Toxoplasma gondii TGGT1_238040A, protein disulfide-isomerase domain-containing protein [S7W691]

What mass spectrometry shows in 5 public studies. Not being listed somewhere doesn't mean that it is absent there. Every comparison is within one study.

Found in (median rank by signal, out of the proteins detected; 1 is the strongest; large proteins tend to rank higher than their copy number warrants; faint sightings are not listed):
  tachyzoites — rank 380 of 4400 (3 studies, 340 to 710)
  cultured cells — rank 590 of 2600 (1 study)

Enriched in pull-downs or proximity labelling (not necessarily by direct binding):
  anti-HA immunoprecipitations from Toxoplasma gondii tachyzoites; SDHB-HA pull-down vs QCR2-HA pull-down: 2.2-fold (n=4)